Oryza sativa Os05g0399200 – 'putative endo-1,31,4-beta-D-glucanase

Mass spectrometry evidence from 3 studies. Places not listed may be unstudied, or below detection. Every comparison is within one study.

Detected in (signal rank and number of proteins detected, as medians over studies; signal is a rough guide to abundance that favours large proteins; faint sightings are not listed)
- cultured cells	no. 1300 of 1900 (1 study)
- seedling	no. 2200 of 4200 (1 study)
- leaf	no. 3400 of 7800 (1 study)